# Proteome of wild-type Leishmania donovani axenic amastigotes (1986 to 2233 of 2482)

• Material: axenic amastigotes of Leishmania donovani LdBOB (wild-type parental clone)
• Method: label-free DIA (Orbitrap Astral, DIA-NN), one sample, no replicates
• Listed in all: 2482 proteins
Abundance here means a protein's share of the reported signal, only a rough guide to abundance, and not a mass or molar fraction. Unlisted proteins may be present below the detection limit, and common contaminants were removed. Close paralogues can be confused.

LDBPK_362280 (COP-coated vesicle membrane protein erv25, putative): 39 ppm; LDBPK_200780 (Protein kinase, putative): 39 ppm; LDBPK_090990 (Uncharacterized protein): 39 ppm; LDBPK_231000 (Na/H antiporter-like protein): 39 ppm; LDBPK_200570 (Cytidyltransferase-like domain-containing protein): 39 ppm; LDBPK_321400 (Cleavage and polyadenylation specificity factor-like protein): 39 ppm; LDBPK_141300 (Uncharacterized protein): 39 ppm; LDBPK_181400 (Pumilio protein 2, putative): 39 ppm.
CGC21_12550 (Uncharacterized protein): 39 ppm; CGC21_12520 (ER membrane protein complex subunit 3): 39 ppm; LDBPK_313140 (Uncharacterized protein): 38 ppm; LDBPK_352650 (Hypothetical_protein_conserved): 38 ppm; CGC20_0460 (Selenoprotein T, putative): 38 ppm; Rab5b (Rab5b): 38 ppm; CGC21_7410 (DDB1- and CUL4-associated factor 13): 38 ppm; CGC20_16900 (Phospholipid-transporting ATPase): 38 ppm.
LDBPK_280840 (RNA uridylyltransferase): 38 ppm; LDBPK_301770 (Intraflagellar transport complex B protein 46 C terminal, putative): 38 ppm; CGC21_38355 (HIG1 domain-containing protein): 38 ppm; CGC21_4280 (Tetratricopeptide repeat family protein): 37 ppm; LDBPK_241930 (Uncharacterized protein): 37 ppm; CGC20_33300 (Cytochrome P450 family protein): 37 ppm; LDBPK_220100 (Amino acid permease, putative): 37 ppm; LDBPK_260810 (Hypothetical_protein_conserved): 37 ppm.
LDBPK_241920 (Hypothetical predicted multi-pass transmembrane protein): 37 ppm; LDBPK_352530 (Uncharacterized protein): 37 ppm; LDBPK_070950 (Membrane-associated protein): 37 ppm; LDBPK_221160 (Flagellar attachment zone protein 1 conserved domain-containing protein): 37 ppm; CGC21_8445 (Uncharacterized protein): 37 ppm; LDBPK_171020 (ATP-dependent RNA helicase, putative): 37 ppm; CGC21_27720 (UBA-like domain family protein): 37 ppm; CGC20_39350 (Ribosomal protein S8 family protein): 36 ppm.
LDBPK_321120 (Dynein, putative): 36 ppm; LDBPK_282780 (Splicing factor 3B subunit 1, putative): 36 ppm; LDBPK_355230 (Homeobox associated leucine zipper, putative): 36 ppm; LDBPK_170430 (Qa-SNARE protein, putative): 36 ppm; LDBPK_100550 (Uncharacterized protein): 36 ppm; CGC21_7225 (Uncharacterized protein): 36 ppm; LDBPK_131030 (DUF155 domain-containing protein): 36 ppm; LDBPK_041240 (Uncharacterized protein): 36 ppm.
CGC21_36210 (DUF2817 domain-containing protein): 36 ppm; LDBPK_260720 (Regulator of chromosome condensation (RCC1) repeat, putative): 36 ppm; LDBPK_211550 (Prokaryotic-type class I peptide chain release factors domain-containing protein): 36 ppm; CGC21_31620 (Pseudouridylate synthase-like protein): 36 ppm; LDBPK_241080 (A-kinase anchor protein 7-like phosphoesterase domain-containing protein): 36 ppm; CGC21_15665 (Uncharacterized protein): 36 ppm; CGC21_28875 (3',5'-cyclic nucleotide phosphodiesterase, putative): 36 ppm; CGC21_6205 (Thioredoxin family protein): 36 ppm.
LDBPK_090090 (RNA helicase): 36 ppm; LDBPK_221480 (poly(A)-specific ribonuclease): 36 ppm; CGC20_20075 (Deoxyuridine triphosphatase, putative): 36 ppm; LDBPK_190320 (Intraflagellar transport protein component, putative): 36 ppm; CGC20_32265 (Phosducin/Thioredoxin, putative): 36 ppm; LDBPK_261880 (Leucine Rich repeat family protein): 36 ppm; LDBPK_261840 (Uncharacterized protein): 36 ppm; LDBPK_150850 (Peroxisomal membrane protein PEX16): 35 ppm.
LDBPK_352730 (BTB/POZ domain containing protein, putative): 35 ppm; CGC21_29040 (Uncharacterized protein): 35 ppm; LDBPK_050360 (Probable eukaryotic initiation factor 4A): 35 ppm; CGC20_29660 (Hypothetical_protein_conserved): 35 ppm; LDBPK_282710 (R3H domain-containing protein): 35 ppm; CGC21_37240 (DNA replication licensing factor MCM3): 35 ppm; CGC21_16760 (Cullin family protein): 35 ppm; LDBPK_301510 (Kinesin, putative): 35 ppm.
CGC21_3305 (Carboxypeptidase): 35 ppm; LDBPK_231980 (Nucleoside_2-deoxyribosyltransferase_putative/Pfa m:PF05014): 35 ppm; LDBPK_151330 (MGT1 magnesium transporter): 35 ppm; LDBPK_362450 (Glucokinase): 35 ppm; LDBPK_351980 (U3 small nucleolar RNA-associated protein 6, putative): 34 ppm; CGC20_9640 (3'-nucleotidase/nuclease, putative): 34 ppm; LDBPK_271860 (Protein kinase-like protein): 34 ppm; LDBPK_300450 (Ribosome recycling factor domain-containing protein): 34 ppm.
LDBPK_050750 (tRNA 4-demethylwyosine synthase (AdoMet-dependent)): 34 ppm; CGC21_11960 (C2 domain containing protein, putative): 34 ppm; LDBPK_171510 (Inositol-1-monophosphatase): 34 ppm; CGC20_1150 (Qa-SNARE protein, putative): 34 ppm; LDBPK_322630 (Uncharacterized protein): 34 ppm; CGC21_22980 (Sodium/sulphate symporter, putative): 34 ppm; LDBPK_340730 (Uncharacterized protein): 34 ppm; LDBPK_071330 (Chorein N-terminal domain-containing protein): 33 ppm.
LDBPK_301000 (Gamma tubulin complex component C-terminal domain-containing protein): 33 ppm; LDBPK_261940 (Uncharacterized protein): 33 ppm; CGC20_7760 (Cytochrome b5-like Heme/Steroid binding domain family protein): 33 ppm; LDBPK_301890 (Uncharacterized protein): 33 ppm; LDBPK_050530 (Kinetoplast-associated protein-like protein): 33 ppm; LDBPK_330840 (FCP1 homology domain-containing protein): 33 ppm; LDBPK_170330 (Histone H2A): 33 ppm; LDBPK_340830 (Serine/threonine-protein phosphatase): 33 ppm.
LDBPK_170520 (Ig-like domain-containing protein): 33 ppm; CGC21_13025 (Uncharacterized protein): 33 ppm; CGC21_28220 (RNA recognition motif family protein): 33 ppm; CGC21_19475 (GNL3L/Grn1 putative GTPase family protein): 33 ppm; CGC20_28105 (EF-hand domain pair family protein): 33 ppm; LDBPK_091080 (LEM3 (Ligand-effect modulator 3) family / CDC50 family protein): 33 ppm; CGC21_20905 (Uncharacterized protein): 33 ppm; LDBPK_050950 (Glutaminyl cyclase, putative): 33 ppm.
LDBPK_190690 (Kinesin, putative): 33 ppm; LDBPK_292290 (Probable Zinc-ribbon domain-containing protein): 33 ppm; LDBPK_332810 (GRIP domain-containing protein): 33 ppm; CGC20_4205 (Hypothetical_protein_conserved): 33 ppm; LDBPK_260180 (Scaffold protein Nfu/NifU N terminal/NifU-like domain containing protein, putative): 33 ppm; LDBPK_180730 (Dynein light chain Tctex-type, putative): 33 ppm; LDBPK_251230 (DNA (cytosine-5-)-methyltransferase): 33 ppm; CGC21_12610 (Protein phosphatase 2C family protein): 32 ppm.
LDBPK_040800 (Uncharacterized protein): 32 ppm; LDBPK_365180 (2OG-Fe(II) oxygenase family protein): 32 ppm; CGC20_11490 (Hypothetical_protein_conserved): 32 ppm; CGC21_12500 (ESCRT-II complex subunit family protein): 32 ppm; CGC21_15695 (ANTH domain family protein): 32 ppm; LDBPK_070810 (Importin N-terminal domain-containing protein): 32 ppm; CGC21_30085 (Amidohydrolase family protein): 32 ppm; LDBPK_350690 (Streptococcal hemagglutinin-like protein): 32 ppm.
CGC21_20865 (Uncharacterized protein): 31 ppm; CGC21_9985 (Protein kinase domain family protein): 31 ppm; LDBPK_262030 (Uncharacterized protein): 31 ppm; LDBPK_050440 (Hypothetical_protein_conserved): 31 ppm; LDBPK_130320 (Sister chromatid cohesion protein): 31 ppm; LDBPK_300500 (Uncharacterized protein): 31 ppm; CGC20_18730 (ATPase, putative): 31 ppm; CGC21_36425 (T-complex protein 11 family protein): 31 ppm.
CGC21_38765 (AP complex subunit beta): 31 ppm; LDBPK_242070 (Uncharacterized protein): 31 ppm; CGC21_12485 (TFIIS central domain-containing protein): 31 ppm; CGC20_22500 (Hypothetical_protein_conserved): 31 ppm; LDBPK_070700 (P-type Ca(2+) transporter): 31 ppm; CGC21_8230 (Uncharacterized protein): 30 ppm; CGC20_1035 (Pre-rrna-processing protein tsr1-like): 30 ppm; LDBPK_351120 (Rdx family protein): 30 ppm.
CGC21_29055 (Uncharacterized protein): 30 ppm; LDBPK_090410 (G10 protein): 30 ppm; LDBPK_301190 (Hypothetical_protein_conserved): 30 ppm; LDBPK_252160 (Elongation factor 2): 30 ppm; LDBPK_190290 (RNA binding protein, putative): 30 ppm; CGC21_37740 (DNA polymerase): 30 ppm; CGC21_25590 (Importin beta-1 subunit, putative): 30 ppm; LDBPK_342630 (Signal recognition particle subunit SRP68): 30 ppm.
CGC20_28770 (Hypothetical_protein_conserved): 30 ppm; LDBPK_110950 (Uncharacterized protein): 30 ppm; CGC21_19685 (Transmembrane protein): 30 ppm; CGC21_19340 (Enkurin domain-containing protein): 29 ppm; CGC21_15815 (Dynein intermediate chain 1, axonemal): 29 ppm; CGC21_2220 (CRAL/TRIO domain containing protein, putative): 29 ppm; CGC20_39265 (Dynein light chain roadblock): 29 ppm; CGC21_38060 (Uncharacterized protein): 29 ppm.
LDBPK_010210 (Uncharacterized protein): 29 ppm; LDBPK_310730 (ATP-dependent zinc metallopeptidase, putative): 29 ppm; CGC20_6860 (Protein kinase domain family protein): 29 ppm; CGC20_3320 (diphthine methyl ester synthase): 29 ppm; LDBPK_050770 (Uncharacterized protein): 29 ppm; LDBPK_100180 (PDZ domain-containing protein): 29 ppm; LDBPK_030750 (Ubiquitin-like domain-containing protein): 29 ppm; LDBPK_131140 (Thiamin pyrophosphokinase thiamin-binding domain-containing protein): 29 ppm.
LDBPK_020330 (Casein kinase II, alpha chain, putative): 29 ppm; CGC20_1030 (Acyl-CoA dehydrogenase, N-terminal domain family protein): 29 ppm; LDBPK_352360 (Hypothetical_protein_conserved): 29 ppm; LDBPK_300090 (Chromatin target of PRMT1 protein C-terminal domain-containing protein): 29 ppm; CGC21_38455 (Autophagocytosis associated protein (Atg3), N-terminal domain family protein): 28 ppm; LDBPK_354000 (PRP8 protein homologue, putative): 28 ppm; LDBPK_050890 (Cleavage/polyadenylation specificity factor A subunit N-terminal domain-containing protein): 28 ppm; CGC20_25125 (Pre-RNA processing PIH1/Nop17 family protein): 28 ppm.
CGC20_25645 (Hypothetical_protein_conserved): 28 ppm; CGC21_10975 (Ig-like domain-containing protein): 28 ppm; CGC21_20415 (Serine/threonine-protein phosphatase 2A 55 kDa regulatory subunit B): 28 ppm; CGC20_28440 (Predicted_zinc_finger_protein/GeneDB:LmjF.36.2930): 28 ppm; LDBPK_250320 (BRCT domain-containing protein): 28 ppm; CGC21_14405 (TatD related DNase family protein): 28 ppm; CGC20_28685 (Dipeptidyl-peptidase 8-like serine peptidase, putative): 28 ppm; LDBPK_303100 (Kinesin, putative): 28 ppm.
LDBPK_351710 (Cyclophilin 14, putative): 28 ppm; LDBPK_050220 (Dual specificity phosphatase-like protein): 28 ppm; LDBPK_251080 (Uncharacterized protein): 28 ppm; LDBPK_353290 (Hypothetical_protein_conserved): 28 ppm; CGC21_18975 (SPFH domain / Band 7 family protein): 27 ppm; CGC21_33795 (DNA topoisomerase): 27 ppm; LDBPK_221230 (Protein MAK16 homolog): 27 ppm; CGC21_7245 (KH domain family protein): 27 ppm.
LDBPK_280560 (RAD50 DNA repair-like protein): 27 ppm; CGC20_27885 (Regulator of chromosome condensation (RCC1) repeat family protein): 27 ppm; LDBPK_280250 (Propionyl-coa carboxylase beta chain, putative): 27 ppm; LDBPK_322310 (V-SNARE coiled-coil homology domain-containing protein): 27 ppm; CGC21_35015 (Alpha/beta hydrolase family protein): 27 ppm; CGC20_26235 (TPR repeat family protein): 27 ppm; LDBPK_080440 (Uncharacterized protein): 27 ppm; LDBPK_160090 (DUF4110 domain-containing protein): 27 ppm.
CGC21_28505 (Fungal lipase-like domain-containing protein): 27 ppm; LDBPK_110850 (Alpha/beta hydrolase family, putative): 27 ppm; LDBPK_020620 (Hypothetical_protein_conserved): 26 ppm; CGC21_7190 (LEM3 (Ligand-effect modulator 3) / CDC50 family protein): 26 ppm; LDBPK_030730 (TatD related DNase family protein): 26 ppm; CGC21_37990 (ATPase associated with various cellular activities (AAA) family protein): 26 ppm; CGC21_31660 (Integral membrane protein): 26 ppm; LDBPK_090520 (Serine/threonine-protein phosphatase): 26 ppm.
CGC21_2165 (Gamma-glutamylcyclotransferase): 26 ppm; CGC21_36115 (Chaperonin HSP60/CNP60, putative): 26 ppm; LDBPK_191240 (Peroxin-12): 26 ppm; CGC20_26190 (Parkin co-regulated family protein): 26 ppm; LDBPK_321150 (HECT-type E3 ubiquitin transferase): 26 ppm; CGC21_22210 (Amastin surface glycofamily protein): 26 ppm; LDBPK_291940 (Tob55, putative): 25 ppm; CGC21_6490 (ATP11 family protein): 25 ppm.
LDBPK_040510 (Huntingtin interacting protein (HIP), putative): 25 ppm; CGC21_18065 (propionyl-CoA carboxylase): 25 ppm; LDBPK_060710 (Uncharacterized protein): 25 ppm; CGC20_32410 (Hypothetical_protein_conserved): 25 ppm; LDBPK_160330 (FHA domain-containing protein): 25 ppm; LDBPK_350680 (U3 small nucleolar RNA-associated protein 20 C-terminal domain-containing protein): 25 ppm; LDBPK_181220 (Prolyl-tRNA synthetase, putative): 25 ppm; CGC21_22730 (Translation initiation factor eIF2B subunit gamma): 25 ppm.
LDBPK_050740 (Vta1 like, putative): 25 ppm; LDBPK_161180 (WW domain-containing protein): 25 ppm; CGC20_14805 (30S Ribosomal protein S17-like protein): 25 ppm; LDBPK_180770 (PDZ domain-containing protein): 24 ppm; LDBPK_090790 (E3 ubiquitin-protein ligase): 24 ppm; LDBPK_251620 (Protein kinase, putative): 24 ppm; LDBPK_131340 (Uncharacterized protein): 24 ppm; CGC21_29620 (RING-type domain-containing protein): 24 ppm.
LDBPK_090850 (Kinetoplast-associated protein-like protein): 24 ppm; LDBPK_242050 (Uncharacterized protein): 24 ppm; LDBPK_240390 (Uncharacterized protein): 24 ppm; LDBPK_330610 (NF-kappa-B-activating protein C-terminal domain-containing protein): 24 ppm; CGC21_5035 (Bifunctional NAD(P)H-hydrate repair enzyme): 24 ppm; CGC20_28500 (Hypothetical_protein_conserved): 24 ppm; LDBPK_354050 (MAP kinase kinase-like protein): 24 ppm; CGC21_12275 (N(6)-L-threonylcarbamoyladenine synthase): 24 ppm.
CGC20_32770 (Hypothetical_protein_conserved): 24 ppm; CGC21_30895 (WW domain-containing protein): 24 ppm; CGC20_13320 (Probable eukaryotic initiation factor 4A): 24 ppm; CGC21_23970 (FAD binding domain family protein): 24 ppm; LDBPK_160730 (Ubiquitin hydrolase, putative): 23 ppm; CGC20_22910 (Exocyst complex component Sec3 family protein): 23 ppm; LDBPK_130860 (Uncharacterized protein): 23 ppm; LDBPK_281720 (Kelch motif/Galactose oxidase, central domain containing protein, putative): 23 ppm.
LDBPK_355380 (VLRF1 domain-containing protein): 23 ppm; ASL (Adenylosuccinate lyase): 23 ppm; CGC21_38520 (Uncharacterized protein): 23 ppm; LDBPK_180560 (V-type proton ATPase subunit C): 23 ppm; CGC21_19860 (RNA helicase): 23 ppm; LDBPK_270390 (Nucleoporin, putative): 23 ppm; CGC21_14035 (Flagella associated protein): 23 ppm; LDBPK_364740 (Uncharacterized protein): 23 ppm.
LDBPK_201640 (Ribosome biogenesis protein, putative): 23 ppm; LDBPK_220790 (Uncharacterized protein): 23 ppm; LDBPK_280960 (Uncharacterized protein): 23 ppm; LDBPK_331990 (Uncharacterized protein): 23 ppm; CGC21_21780 (Hypothetical_protein_conserved): 23 ppm; CGC21_18225 (Vacuolar sorting protein 39 domain 2 family protein): 23 ppm; CGC20_32145 (Aldo-keto reductase-like protein): 23 ppm; CGC20_17090 (Alpha/beta hydrolase family protein): 22 ppm.